TIMM9 Mitochondrial import inner membrane translocase subunit Tim9 in Gallus gallus

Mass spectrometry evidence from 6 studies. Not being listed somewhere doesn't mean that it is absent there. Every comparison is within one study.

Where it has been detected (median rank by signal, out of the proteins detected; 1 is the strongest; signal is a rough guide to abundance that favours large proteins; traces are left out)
• liver | #1000 of 5300 (1 study)
• brain | #1500 of 6300 (1 study)
• midbrain | #1600 of 5800 (1 study)
• DT40 cells | #1900 of 5100 (2 studies, 1200 to 2600)

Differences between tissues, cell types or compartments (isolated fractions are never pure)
• Gallus gallus embryo cells | migrasomes (trypsin) vs cell body | 1.4x higher (n=2)